== Znf583 Zinc finger protein 583 in Mus musculus ==

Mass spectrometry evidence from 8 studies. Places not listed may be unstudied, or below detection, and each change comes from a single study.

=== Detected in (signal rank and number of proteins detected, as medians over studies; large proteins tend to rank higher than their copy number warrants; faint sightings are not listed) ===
• IMG microglial cells: #2100 of 7300 (1 study)
• stomach: #2500 of 7700 (1 study)
• embryonic fibroblasts: #3300 of 6400 (3 studies, 1800 to 4300)
• small intestine: #3500 of 6900 (1 study)
• CGR8 cells: #3600 of 6000 (1 study)
• lung: #4700 of 7900 (1 study)

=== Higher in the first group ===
• postnatal day 5 vs day 2 — oocytes isolated from mouse ovaries — 2.7x (n=6)

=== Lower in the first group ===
• CYLD-deficient vs wild-type, day 3 of reprogramming — mouse embryonic fibroblasts and early iPSC colonies during reprogramming with Yamanaka factors — 1.6x (n=3)